# UQCRH, Cytochrome b-c1 complex subunit 6, mitochondrial, Macaca fascicularis [Q8SPH5]

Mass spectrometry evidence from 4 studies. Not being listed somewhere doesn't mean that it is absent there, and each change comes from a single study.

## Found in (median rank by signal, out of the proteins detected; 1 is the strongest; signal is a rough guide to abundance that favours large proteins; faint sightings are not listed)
- cerebral cortex [#500 of 5300 (1 study)]
- sperm [#500 of 1500 (1 study)]
- spinal cord [#1300 of 5200 (1 study)]
- liver [#2800 of 4300 (1 study)]

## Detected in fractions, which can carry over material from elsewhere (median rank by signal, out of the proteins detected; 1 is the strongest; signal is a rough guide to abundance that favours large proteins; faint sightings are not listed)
- cerebral cortex, synaptosomes [#330 of 7900 (1 study)]